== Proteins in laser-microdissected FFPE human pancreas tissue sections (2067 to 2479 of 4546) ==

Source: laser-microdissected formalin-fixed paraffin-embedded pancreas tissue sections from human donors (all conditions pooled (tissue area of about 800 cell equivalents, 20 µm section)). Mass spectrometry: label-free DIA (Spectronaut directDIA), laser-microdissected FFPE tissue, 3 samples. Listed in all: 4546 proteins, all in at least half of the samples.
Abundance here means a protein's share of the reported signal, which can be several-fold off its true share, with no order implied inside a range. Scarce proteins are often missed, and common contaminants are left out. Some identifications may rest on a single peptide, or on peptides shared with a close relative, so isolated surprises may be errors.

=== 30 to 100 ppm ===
* AACS (Acetoacetyl-CoA synthetase) [Q86V21]
* AAMDC (Mth938 domain-containing protein) [Q9H7C9]
* AARSD1 (Alanyl-tRNA editing protein Aarsd1) [Q9BTE6]
* AASDHPPT (L-aminoadipate-semialdehyde dehydrogenase-phosphopantetheinyl transferase) [Q9NRN7]
* ABCB8 (Mitochondrial potassium channel ATP-binding subunit) [Q9NUT2]
* ABCC3 (ATP-binding cassette sub-family C member 3) [O15438]
* ABCF1 (ATP-binding cassette sub-family F member 1) [Q8NE71]
* ABCF3 (ATP-binding cassette sub-family F member 3) [Q9NUQ8]
* ABRAXAS2 (BRISC complex subunit Abraxas 2) [Q15018]
* ACP1 (Low molecular weight phosphotyrosine protein phosphatase) [P24666]
* ACYP2 (Acylphosphatase-2) [P14621]
* ADAR (Double-stranded RNA-specific adenosine deaminase) [P55265]
* ADHFE1 (Hydroxyacid-oxoacid transhydrogenase, mitochondrial) [Q8IWW8]
* AHCYL2 (Adenosylhomocysteinase 3) [Q96HN2]
* AIMP2 (Aminoacyl tRNA synthase complex-interacting multifunctional protein 2) [Q13155]
* AKAP9 (A-kinase anchor protein 9) [Q99996]
* ALDH16A1 (Aldehyde dehydrogenase family 16 member A1) [Q8IZ83]
* ALDH1A3 (Retinaldehyde dehydrogenase 3) [P47895]
* ALG12 (Dol-P-Man:Man(7)GlcNAc(2)-PP-Dol alpha-1,6-mannosyltransferase) [Q9BV10]
* ALG14 (UDP-N-acetylglucosamine transferase subunit ALG14) [Q96F25]
* AMY1B/AMY1C/AMY1A (Alpha-amylase 1B) [P0DTE7]
* ANAPC2 (Anaphase-promoting complex subunit 2) [Q9UJX6]
* ANK2 (Ankyrin-2) [Q01484]
* ANKRD17 (Ankyrin repeat domain-containing protein 17) [O75179]
* AP1M1 (AP-1 complex subunit mu-1) [Q9BXS5]
* AP1S2 (AP-1 complex subunit sigma-2) [P56377]
* AP2A1 (AP-2 complex subunit alpha-1) [O95782]
* AP2A2 (AP-2 complex subunit alpha-2) [O94973]
* APC2 (Adenomatous polyposis coli protein 2) [O95996]
* APCS (Serum amyloid P-component) [P02743]
* API5 (Apoptosis inhibitor 5) [Q9BZZ5]
* APOBEC2 (C->U-editing enzyme APOBEC-2) [Q9Y235]
* APOE (Apolipoprotein E) [P02649]
* ARAF (Serine/threonine-protein kinase A-Raf) [P10398]
* ARFIP1 (Arfaptin-1) [P53367]
* ARHGAP35 (Rho GTPase-activating protein 35) [Q9NRY4]
* ARL3 (ADP-ribosylation factor-like protein 3) [P36405]
* ARMC10 (Armadillo repeat-containing protein 10) [Q8N2F6]
* ARMCX2 (Armadillo repeat-containing X-linked protein 2) [Q7L311]
* ARMCX3 (Armadillo repeat-containing X-linked protein 3) [Q9UH62]
* ASPSCR1 (Tether containing UBX domain for GLUT4) [Q9BZE9]
* ATG16L1 (Autophagy-related protein 16-1) [Q676U5]
* ATG7 (Ubiquitin-like modifier-activating enzyme ATG7) [O95352]
* ATL1 (Atlastin-1) [Q8WXF7]
* ATP1B3 (Sodium/potassium-transporting ATPase subunit beta-3) [P54709]
* ATP5IF1 (ATPase inhibitor, mitochondrial) [Q9UII2]
* AZGP1 (Zinc-alpha-2-glycoprotein) [P25311]
* AZU1 (Azurocidin) [P20160]
* BCL7A/BCL7C/BCL7B (B-cell CLL/lymphoma 7 protein family member A) [Q4VC05]
* BORCS8 (BLOC-1-related complex subunit 8) [Q96FH0]
* BRI3BP (BRI3-binding protein) [Q8WY22]
* BZW2 (eIF5-mimic protein 1) [Q9Y6E2]
* C17orf75 (Protein Njmu-R1) [Q9HAS0]
* C1S (Complement C1s subcomponent) [P09871]
* C7 (Complement component C7) [P10643]
* CACHD1 (VWFA and cache domain-containing protein 1) [Q5VU97]
* CAMK2B/CAMK2G (Calcium/calmodulin-dependent protein kinase type II subunit beta) [Q13554]
* CAPS (Calcyphosin) [Q13938]
* CASR (Extracellular calcium-sensing receptor) [P41180]
* CBFB (Core-binding factor subunit beta) [Q13951]
* CC2D1A (Coiled-coil and C2 domain-containing protein 1A) [Q6P1N0]
* CCAR2 (Cell cycle and apoptosis regulator protein 2) [Q8N163]
* CDC42BPB (Serine/threonine-protein kinase MRCK beta) [Q9Y5S2]
* CDIPT (CDP-diacylglycerol--inositol 3-phosphatidyltransferase) [O14735]
* CDKN2C (Cyclin-dependent kinase 4 inhibitor C) [P42773]
* CEACAM5/CEACAM1/CEACAM8 (Cell adhesion molecule CEACAM5) [P06731]
* CELF1 (CUGBP Elav-like family member 1) [Q92879]
* CGN (Cingulin) [Q9P2M7]
* CHCHD6 (MICOS complex subunit MIC25) [Q9BRQ6]
* CHD2 (Chromodomain-helicase-DNA-binding protein 2) [O14647]
* CHMP3 (Charged multivesicular body protein 3) [Q9Y3E7]
* CIB1 (Calcium and integrin-binding protein 1) [Q99828]
* CLINT1 (Clathrin interactor 1) [Q14677]
* CLMN (Calmin) [Q96JQ2]
* CLPP (ATP-dependent Clp protease proteolytic subunit, mitochondrial) [Q16740]
* CLYBL (Citramalyl-CoA lyase, mitochondrial) [Q8N0X4]
* CNOT1 (CCR4-NOT transcription complex subunit 1) [A5YKK6]
* COA3 (Cytochrome c oxidase assembly factor 3 homolog, mitochondrial) [Q9Y2R0]
* COL6A6 (Collagen alpha-6(VI) chain) [A6NMZ7]
* COPS4 (COP9 signalosome complex subunit 4) [Q9BT78]
* CPT2 (Carnitine O-palmitoyltransferase 2, mitochondrial) [P23786]
* CRACR2B (EF-hand calcium-binding domain-containing protein 4A) [Q8N4Y2]
* CRIP1 (Cysteine-rich protein 1) [P50238]
* CTSS (Cathepsin S) [P25774]
* CUL1 (Cullin-1) [Q13616]
* CUL4A (Cullin-4A) [Q13619]
* CUL4B (Cullin-4B) [Q13620]
* CYB5B (Cytochrome b5 type B) [O43169]
* CYB5R2 (NADH-cytochrome b5 reductase 2) [Q6BCY4]
* CYB5R3 (NADH-cytochrome b5 reductase 3) [P00387]
* DAP3 (Small ribosomal subunit protein mS29) [P51398]
* DCK (Deoxycytidine kinase) [P27707]
* DDHD2 (Triacylglycerol hydrolase DDHD2) [O94830]
* DDI2 (Protein DDI1 homolog 2) [Q5TDH0]
* DDX19A/DDX19B (ATP-dependent RNA helicase DDX19A) [Q9NUU7]
* DDX50 (ATP-dependent RNA helicase DDX50) [Q9BQ39]
* DDX54 (ATP-dependent RNA helicase DDX54) [Q8TDD1]
* DERA (Deoxyribose-phosphate aldolase) [Q9Y315]
* DERL3 (Derlin-3) [Q96Q80]
* DFFA (DNA fragmentation factor subunit alpha) [O00273]
* DHODH (Dihydroorotate dehydrogenase (quinone), mitochondrial) [Q02127]
* DHRS11 (Dehydrogenase/reductase SDR family member 11) [Q6UWP2]
* DHRS13 (Dehydrogenase/reductase SDR family member 13) [Q6UX07]
* DHRS2 (Dehydrogenase/reductase SDR family member 2, mitochondrial) [Q13268]
* DIABLO (Diablo IAP-binding mitochondrial protein) [Q9NR28]
* DIMT1 (Dimethyladenosine transferase) [Q9UNQ2]
* DNAAF10 (Dynein axonemal assembly factor 10) [Q96MX6]
* DNAAF5 (Dynein axonemal assembly factor 5) [Q86Y56]
* DNAJB1 (DnaJ homolog subfamily B member 1) [P25685]
* DNAJC7 (DnaJ homolog subfamily C member 7) [Q99615]
* DNASE2 (Deoxyribonuclease-2-alpha) [O00115]
* DRAP1 (Dr1-associated corepressor) [Q14919]
* DRG2 (Developmentally-regulated GTP-binding protein 2) [P55039]
* DSTN (Destrin) [P60981]
* DTNB (Dystrobrevin beta) [O60941]
* EBNA1BP2 (Probable rRNA-processing protein EBP2) [Q99848]
* ECHDC2 (Enoyl-CoA hydratase domain-containing protein 2, mitochondrial) [Q86YB7]
* EDEM3 (ER degradation-enhancing alpha-mannosidase-like protein 3) [Q9BZQ6]
* EFL1 (Elongation factor-like GTPase 1) [Q7Z2Z2]
* EIF2D (Eukaryotic translation initiation factor 2D) [P41214]
* EIF4G2 (Eukaryotic translation initiation factor 4 gamma 2) [P78344]
* ELP1 (Elongator complex protein 1) [O95163]
* EPB41L2 (Band 4.1-like protein 2) [O43491]
* EPS15L1 (Epidermal growth factor receptor substrate 15-like 1) [Q9UBC2]
* EXOC2 (Exocyst complex component 2) [Q96KP1]
* EXOC4 (Exocyst complex component 4) [Q96A65]
* EXOC7 (Exocyst complex component 7) [Q9UPT5]
* F13A1 (Coagulation factor XIII A chain) [P00488]
* FABP3 (Fatty acid-binding protein, heart) [P05413]
* FAM174A (Membrane protein FAM174A) [Q8TBP5]
* FAM98A (Protein FAM98A) [Q8NCA5]
* FASTKD5 (FAST kinase domain-containing protein 5, mitochondrial) [Q7L8L6]
* FECH (Ferrochelatase, mitochondrial) [P22830]
* FH (Fumarate hydratase, mitochondrial) [P07954]
* FHIT (Bis(5'-adenosyl)-triphosphatase) [P49789]
* FKBP4 (Peptidyl-prolyl cis-trans isomerase FKBP4) [Q02790]
* FLOT2 (Flotillin-2) [Q14254]
* FOCAD (Focadhesin) [Q5VW36]
* FOXRED1 (FAD-dependent oxidoreductase domain-containing protein 1) [Q96CU9]
* FUCA1 (Tissue alpha-L-fucosidase) [P04066]
* GAK (Cyclin-G-associated kinase) [O14976]
* GALNT1 (Polypeptide N-acetylgalactosaminyltransferase 1) [Q10472]
* GALNT2 (Polypeptide N-acetylgalactosaminyltransferase 2) [Q10471]
* GGCT (Gamma-glutamylcyclotransferase) [O75223]
* GIPC1 (PDZ domain-containing protein GIPC1) [O14908]
* GM2A (Ganglioside GM2 activator) [P17900]
* GNAI3 (Guanine nucleotide-binding protein G(i) subunit alpha-3) [P08754]
* GNL3 (Guanine nucleotide-binding protein-like 3) [Q9BVP2]
* GNMT (Glycine N-methyltransferase) [Q14749]
* GON7 (EKC/KEOPS complex subunit GON7) [Q9BXV9]
* GPALPP1 (GPALPP motifs-containing protein 1) [Q8IXQ4]
* GPHA2 (Glycoprotein hormone alpha-2) [Q96T91]
* GSDMD (Gasdermin-D) [P57764]
* GSPT2 (Eukaryotic peptide chain release factor GTP-binding subunit ERF3B) [Q8IYD1]
* GSTO1 (Glutathione S-transferase omega-1) [P78417]
* HEBP2 (Heme-binding protein 2) [Q9Y5Z4]
* HECTD1 (E3 ubiquitin-protein ligase HECTD1) [Q9ULT8]
* HECTD3 (E3 ubiquitin-protein ligase HECTD3) [Q5T447]
* HECTD4 (Probable E3 ubiquitin-protein ligase HECTD4) [Q9Y4D8]
* HGS (Hepatocyte growth factor-regulated tyrosine kinase substrate) [O14964]
* HHLA1 (HERV-H LTR-associating protein 1) [C9JL84]
* HLA-DPB1 (HLA class II histocompatibility antigen, DP beta 1 chain) [P04440]
* HLA-DRA (HLA class II histocompatibility antigen, DR alpha chain) [P01903]
* HMGB2 (High mobility group protein B2) [P26583]
* HMOX2 (Heme oxygenase 2) [P30519]
* HNRNPAB (Heterogeneous nuclear ribonucleoprotein A/B) [Q99729]
* HNRNPH2 (Heterogeneous nuclear ribonucleoprotein H2) [P55795]
* HS1BP3 (HCLS1-binding protein 3) [Q53T59]
* HSD3B1 (3 beta-hydroxysteroid dehydrogenase/Delta 5-->4-isomerase type 1) [P14060]
* HSPA12A (Heat shock 70 kDa protein 12A) [O43301]
* HSPB6 (Heat shock protein beta-6) [O14558]
* HSPH1 (Heat shock protein 105 kDa) [Q92598]
* HTATIP2 (Protein HTATIP2) [Q9BUP3]
* INF2 (Inverted formin-2) [Q27J81]
* IPO9 (Importin-9) [Q96P70]
* IRF2BP1 (Interferon regulatory factor 2-binding protein 1) [Q8IU81]
* IRF3 (Interferon regulatory factor 3) [Q14653]
* ITPA (Inosine triphosphate pyrophosphatase) [Q9BY32]
* KANK4 (KN motif and ankyrin repeat domain-containing protein 4) [Q5T7N3]
* KDM1A (Lysine-specific histone demethylase 1A) [O60341]
* KDM3B (Lysine-specific demethylase 3B) [Q7LBC6]
* KIF2A (Kinesin-like protein KIF2A) [O00139]
* KIFBP (KIF-binding protein) [Q96EK5]
* KLC3 (Kinesin light chain 3) [Q6P597]
* KLC4 (Kinesin light chain 4) [Q9NSK0]
* KPNA4 (Importin subunit alpha-3) [O00629]
* LAMA4 (Laminin subunit alpha-4) [Q16363]
* LIMA1 (LIM domain and actin-binding protein 1) [Q9UHB6]
* LLGL2 (LLGL scribble cell polarity complex component 2) [Q6P1M3]
* LRRC40 (Leucine-rich repeat-containing protein 40) [Q9H9A6]
* LSR (Lipolysis-stimulated lipoprotein receptor) [Q86X29]
* LTF (Lactotransferrin) [P02788]
* LUM (Lumican) [P51884]
* LYRM7 (Complex III assembly factor LYRM7) [Q5U5X0]
* LYZ (Lysozyme C) [P61626]
* MACROH2A2 (Core histone macro-H2A.2) [Q9P0M6]
* MAN1A2 (Mannosyl-oligosaccharide 1,2-alpha-mannosidase IB) [O60476]
* MAN2A1 (Alpha-mannosidase 2) [Q16706]
* MCFD2 (Multiple coagulation factor deficiency protein 2) [Q8NI22]
* MCM5 (DNA replication licensing factor MCM5) [P33992]
* MCM6 (DNA replication licensing factor MCM6) [Q14566]
* MEMO1 (Protein MEMO1) [Q9Y316]
* METTL3 (N(6)-adenosine-methyltransferase catalytic subunit METTL3) [Q86U44]
* MINDY1 (Ubiquitin carboxyl-terminal hydrolase MINDY-1) [Q8N5J2]
* MOB2 (MOB kinase activator 2) [Q70IA6]
* MOV10 (Helicase MOV-10) [Q9HCE1]
* MPRIP (Myosin phosphatase Rho-interacting protein) [Q6WCQ1]
* MRM3 (rRNA methyltransferase 3, mitochondrial) [Q9HC36]
* MRPL15 (Large ribosomal subunit protein uL15m) [Q9P015]
* MRPL39 (Large ribosomal subunit protein mL39) [Q9NYK5]
* MRPL42 (Large ribosomal subunit protein mL42) [Q9Y6G3]
* MRPL45 (Large ribosomal subunit protein mL45) [Q9BRJ2]
* MRPL46 (Large ribosomal subunit protein mL46) [Q9H2W6]
* MRPL53 (Large ribosomal subunit protein mL53) [Q96EL3]
* MRPS2 (Small ribosomal subunit protein uS2m) [Q9Y399]
* MRPS22 (Small ribosomal subunit protein mS22) [P82650]
* MRPS28 (Small ribosomal subunit protein bS1m) [Q9Y2Q9]
* MSH2 (DNA mismatch repair protein Msh2) [P43246]
* MT-ND1 (NADH-ubiquinone oxidoreductase chain 1) [P03886]
* MTCH1 (Mitochondrial carrier homolog 1) [Q9NZJ7]
* MTX1 (Metaxin-1) [Q13505]
* MTX2 (Metaxin-2) [O75431]
* MUC1 (Mucin-1) [P15941]
* MVD (Diphosphomevalonate decarboxylase) [P53602]
* MYG1 (MYG1 exonuclease) [Q9HB07]
* MYL6B (Myosin light chain 6B) [P14649]
* NAA25 (N-alpha-acetyltransferase 25, NatB auxiliary subunit) [Q14CX7]
* NAMPT (Nicotinamide phosphoribosyltransferase) [P43490]
* NAP1L1 (Nucleosome assembly protein 1-like 1) [P55209]
* NARS2 (Asparaginyl-tRNA synthetase) [Q96I59]
* NBAS (NBAS subunit of NRZ tethering complex) [A2RRP1]
* NDUFB1 (NADH dehydrogenase [ubiquinone] 1 beta subcomplex subunit 1) [O75438]
* NDUFB3 (NADH dehydrogenase [ubiquinone] 1 beta subcomplex subunit 3) [O43676]
* NECAP1 (Adaptin ear-binding coat-associated protein 1) [Q8NC96]
* NECTIN1 (Nectin-1) [Q15223]
* NEMF (Ribosome quality control complex subunit NEMF) [O60524]
* NHERF2 (Na(+)/H(+) exchange regulatory cofactor NHE-RF2) [Q15599]
* NHSL3 (NHS-like protein 3) [Q9P206]
* NIPSNAP3A (Protein NipSnap homolog 3A) [Q9UFN0]
* NOL10 (Nucleolar protein 10) [Q9BSC4]
* NOP53 (Ribosome biogenesis protein NOP53) [Q9NZM5]
* NRF1 (Nuclear respiratory factor 1) [Q16656]
* NSFL1C (NSFL1 cofactor p47) [Q9UNZ2]
* NTPCR (Cancer-related nucleoside-triphosphatase) [Q9BSD7]
* NUDCD2 (NudC domain-containing protein 2) [Q8WVJ2]
* NUP133 (Nuclear pore complex protein Nup133) [Q8WUM0]
* NUP155 (Nuclear pore complex protein Nup155) [O75694]
* P0DOX6 (Immunoglobulin mu heavy chain)
* PACSIN3 (Protein kinase C and casein kinase substrate in neurons protein 3) [Q9UKS6]
* PAFAH1B1 (Platelet-activating factor acetylhydrolase IB subunit beta) [P43034]
* PAFAH1B2 (Platelet-activating factor acetylhydrolase IB subunit alpha2) [P68402]
* PAICS (Bifunctional phosphoribosylaminoimidazole carboxylase/phosphoribosylaminoimidazole succinocarboxamide synthetase) [P22234]
* PALD1 (Paladin) [Q9ULE6]
* PAPLN (Papilin) [O95428]
* PAPSS1 (Bifunctional 3'-phosphoadenosine 5'-phosphosulfate synthase 1) [O43252]
* PAPSS2 (Bifunctional 3'-phosphoadenosine 5'-phosphosulfate synthase 2) [O95340]
* PBRM1 (Protein polybromo-1) [Q86U86]
* PDE3A (cGMP-inhibited 3',5'-cyclic phosphodiesterase 3A) [Q14432]
* PDF (Peptide deformylase, mitochondrial) [Q9HBH1]
* PDGFRB (Platelet-derived growth factor receptor beta) [P09619]
* PDP1 ([Pyruvate dehydrogenase [acetyl-transferring]]-phosphatase 1, mitochondrial) [Q9P0J1]
* PDPR (Pyruvate dehydrogenase phosphatase regulatory subunit, mitochondrial) [Q8NCN5]
* PHF5A (PHD finger-like domain-containing protein 5A) [Q7RTV0]
* PHIP (PH-interacting protein) [Q8WWQ0]
* PHKA2 (Phosphorylase b kinase regulatory subunit alpha, liver isoform) [P46019]
* PIGX (GPI alpha-1,4-mannosyltransferase I, stabilizing subunit) [Q8TBF5]
* PKN2 (Serine/threonine-protein kinase N2) [Q16513]
* PLEKHA7 (Pleckstrin homology domain-containing family A member 7) [Q6IQ23]
* PLS1 (Plastin-1) [Q14651]
* PLS3 (Plastin-3) [P13797]
* PML (Protein PML) [P29590]
* POGLUT3 (Protein O-glucosyltransferase 3) [Q7Z4H8]
* POLR2A (DNA-directed RNA polymerase II subunit RPB1) [P24928]
* POLR2B (DNA-directed RNA polymerase II subunit RPB2) [P30876]
* PPIP5K2 (Inositol hexakisphosphate and diphosphoinositol-pentakisphosphate kinase 2) [O43314]
* PPL (Periplakin) [O60437]
* PPM1F (Protein phosphatase 1F) [P49593]
* PPP2R1B (Serine/threonine-protein phosphatase 2A 65 kDa regulatory subunit A beta isoform) [P30154]
* PPP3CA (Protein phosphatase 3 catalytic subunit alpha) [Q08209]
* PPP4R1 (Serine/threonine-protein phosphatase 4 regulatory subunit 1) [Q8TF05]
* PPP5C (Serine/threonine-protein phosphatase 5) [P53041]
* PPP6C (Serine/threonine-protein phosphatase 6 catalytic subunit) [O00743]
* PPT1 (Palmitoyl-protein thioesterase 1) [P50897]
* PRKAA1 (5'-AMP-activated protein kinase catalytic subunit alpha-1) [Q13131]
* PRKAR1A (cAMP-dependent protein kinase type I-alpha regulatory subunit) [P10644]
* PRPS1 (Ribose-phosphate pyrophosphokinase 1) [P60891]
* PSMB8 (Proteasome subunit beta type-8) [P28062]
* PSMB9 (Proteasome subunit beta type-9) [P28065]
* PSME2 (Proteasome activator complex subunit 2) [Q9UL46]
* PSMG2 (Proteasome assembly chaperone 2) [Q969U7]
* PSPH (Phosphoserine phosphatase) [P78330]
* PTBP3 (Polypyrimidine tract-binding protein 3) [O95758]
* PTCD3 (Small ribosomal subunit protein mS39) [Q96EY7]
* PTMS (Parathymosin) [P20962]
* PTPN11 (Tyrosine-protein phosphatase non-receptor type 11) [Q06124]
* PTPRA (Receptor-type tyrosine-protein phosphatase alpha) [P18433]
* RAB19 (Ras-related protein Rab-19) [A4D1S5]
* RALGAPA2 (Ral GTPase-activating protein subunit alpha-2) [Q2PPJ7]
* RAP1GAP (Rap1 GTPase-activating protein 1) [P47736]
* RAVER1 (Ribonucleoprotein PTB-binding 1) [Q8IY67]
* RBBP9 (Serine hydrolase RBBP9) [O75884]
* RBM17 (Splicing factor 45) [Q96I25]
* RELA (Transcription factor p65) [Q04206]
* RETREG2 (Reticulophagy regulator 2) [Q8NC44]
* RGN (Regucalcin) [Q15493]
* RHEB (GTP-binding protein Rheb) [Q15382]
* RIC8A (Chaperone Ric-8A) [Q9NPQ8]
* RNASEH2C (Ribonuclease H2 subunit C) [Q8TDP1]
* RNASEL (2-5A-dependent ribonuclease) [Q05823]
* RNMT (mRNA cap guanine-N(7) methyltransferase) [O43148]
* RPL12 (Large ribosomal subunit protein uL11) [P30050]
* RPL29 (Large ribosomal subunit protein eL29) [P47914]
* RPS23 (Small ribosomal subunit protein uS12) [P62266]
* RPS6KA2 (Ribosomal protein S6 kinase alpha-2) [Q15349]
* RRM2B (Ribonucleoside-diphosphate reductase subunit M2 B) [Q7LG56]
* RSU1 (Ras suppressor protein 1) [Q15404]
* RUNDC1 (RUN domain-containing protein 1) [Q96C34]
* S100A10 (Protein S100-A10) [P60903]
* S100A8 (Protein S100-A8) [P05109]
* S100B (Protein S100-B) [P04271]
* SART1 (U4/U6.U5 tri-snRNP-associated protein 1) [O43290]
* SCAF8 (SR-related and CTD-associated factor 8) [Q9UPN6]
* SCRIB (Protein scribble homolog) [Q14160]
* SCRN2 (Secernin-2) [Q96FV2]
* SDHB (Succinate dehydrogenase [ubiquinone] iron-sulfur subunit, mitochondrial) [P21912]
* SDSL (Serine dehydratase-like) [Q96GA7]
* SEC23A (Protein transport protein Sec23A) [Q15436]
* SEMA4B (Semaphorin-4B) [Q9NPR2]
* SEPTIN2 (Septin-2) [Q15019]
* SEPTIN5 (Septin-5) [Q99719]
* SERF2 (Small EDRK-rich factor 2) [P84101]
* SERINC5 (Serine incorporator 5) [Q86VE9]
* SERPINA1 (Alpha-1-antitrypsin) [P01009]
* SET (Protein SET) [Q01105]
* SETMAR (Histone-lysine N-methyltransferase SETMAR) [Q53H47]
* SFXN3 (Sideroflexin-3) [Q9BWM7]
* SGPL1 (Sphingosine-1-phosphate lyase 1) [O95470]
* SKIC3 (Superkiller complex protein 3) [Q6PGP7]
* SLC16A10 (Monocarboxylate transporter 10) [Q8TF71]
* SMAP1 (Stromal membrane-associated protein 1) [Q8IYB5]
* SMNDC1 (Survival of motor neuron-related-splicing factor 30) [O75940]
* SMS (Spermine synthase) [P52788]
* SORBS1 (Sorbin and SH3 domain-containing protein 1) [Q9BX66]
* SP100 (Nuclear autoantigen Sp-100) [P23497]
* SPTB (Spectrin beta chain, erythrocytic) [P11277]
* SPTLC1 (Serine palmitoyltransferase 1) [O15269]
* SRC (Proto-oncogene tyrosine-protein kinase Src) [P12931]
* SS18 (Protein SSXT) [Q15532]
* STAG2 (Cohesin subunit SA-2) [Q8N3U4]
* STAMBP (STAM-binding protein) [O95630]
* STAT2 (Signal transducer and activator of transcription 2) [P52630]
* STRIP1 (Striatin-interacting protein 1) [Q5VSL9]
* STXBP1 (Syntaxin-binding protein 1) [P61764]
* SUMF2 (Inactive C-alpha-formylglycine-generating enzyme 2) [Q8NBJ7]
* SUN2 (SUN domain-containing protein 2) [Q9UH99]
* SUPT5H (Transcription elongation factor SPT5) [O00267]
* SYNE2 (Nesprin-2) [Q8WXH0]
* SYNPO2 (Synaptopodin-2) [Q9UMS6]
* TACC1 (Transforming acidic coiled-coil-containing protein 1) [O75410]
* TBC1D1 (TBC1 domain family member 1) [Q86TI0]
* TBC1D2B (TBC1 domain family member 2B) [Q9UPU7]
* TBC1D30 (TBC1 domain family member 30) [Q9Y2I9]
* TBCE (Tubulin-specific chaperone E) [Q15813]
* TC2N (Tandem C2 domains nuclear protein) [Q8N9U0]
* TCEA1 (Transcription elongation factor A protein 1) [P23193]
* TGOLN2 (Trans-Golgi network integral membrane protein 2) [O43493]
* THBS1 (Thrombospondin-1) [P07996]
* TIMM50 (Mitochondrial import inner membrane translocase subunit TIM50) [Q3ZCQ8]
* TINAGL1 (Tubulointerstitial nephritis antigen-like) [Q9GZM7]
* TIPRL (TIP41-like protein) [O75663]
* TJP2 (Tight junction protein 2) [Q9UDY2]
* TM7SF2 (Delta(14)-sterol reductase TM7SF2) [O76062]
* TMEM50A (Transmembrane protein 50A) [O95807]
* TMEM68 (DGAT1/2-independent enzyme synthesizing storage lipids) [Q96MH6]
* TMLHE (Trimethyllysine dioxygenase, mitochondrial) [Q9NVH6]
* TMT1B (Thiol S-methyltransferase TMT1B) [Q6UX53]
* TNKS1BP1 (182 kDa tankyrase-1-binding protein) [Q9C0C2]
* TNPO3 (Transportin-3) [Q9Y5L0]
* TNS3 (Tensin-3) [Q68CZ2]
* TPR (Nucleoprotein TPR) [P12270]
* TPRN (Taperin) [Q4KMQ1]
* TRADD (Tumor necrosis factor receptor type 1-associated DEATH domain protein) [Q15628]
* TRAPPC5 (Trafficking protein particle complex subunit 5) [Q8IUR0]
* TRIM28 (Transcription intermediary factor 1-beta) [Q13263]
* TRIP10 (Cdc42-interacting protein 4) [Q15642]
* TRMU (Mitochondrial tRNA-specific 2-thiouridylase 1) [O75648]
* TRNT1 (CCA tRNA nucleotidyltransferase 1, mitochondrial) [Q96Q11]
* TTLL12 (Tubulin--tyrosine ligase-like protein 12) [Q14166]
* TXN2 (Thioredoxin, mitochondrial) [Q99757]
* TXNDC15 (Thioredoxin domain-containing protein 15) [Q96J42]
* UBA7 (Ubiquitin-like modifier-activating enzyme 7) [P41226]
* UBE2I (SUMO-conjugating enzyme UBC9) [P63279]
* UBE2Z (Ubiquitin-conjugating enzyme E2 Z) [Q9H832]
* UBE3A (Ubiquitin-protein ligase E3A) [Q05086]
* UBXN6 (UBX domain-containing protein 6) [Q9BZV1]
* UCK2/UCK1 (Uridine-cytidine kinase 2) [Q9BZX2]
* USP40 (Ubiquitin carboxyl-terminal hydrolase 40) [Q9NVE5]
* USP47 (Ubiquitin carboxyl-terminal hydrolase 47) [Q96K76]
* VAV2 (Guanine nucleotide exchange factor VAV2) [P52735]
* VPS25 (Vacuolar protein-sorting-associated protein 25) [Q9BRG1]
* VPS29 (Vacuolar protein sorting-associated protein 29) [Q9UBQ0]
* VPS33B (Vacuolar protein sorting-associated protein 33B) [Q9H267]
* VWA8 (von Willebrand factor A domain-containing protein 8) [A3KMH1]
* WDR70 (WD repeat-containing protein 70) [Q9NW82]
* WDR89 (WD repeat-containing protein 89) [Q96FK6]
* WDR91 (WD repeat-containing protein 91) [A4D1P6]
* WWOX (WW domain-containing oxidoreductase) [Q9NZC7]
* XIAP (E3 ubiquitin-protein ligase XIAP) [P98170]
* YARS2 (Tyrosine--tRNA ligase, mitochondrial) [Q9Y2Z4]
* YTHDF3 (YTH domain-containing family protein 3) [Q7Z739]
* ZC3H11A (Zinc finger CCCH domain-containing protein 11A) [O75152]
* ZNF22 (Zinc finger protein 22) [P17026]
* ZNRF2 (E3 ubiquitin-protein ligase ZNRF2) [Q8NHG8]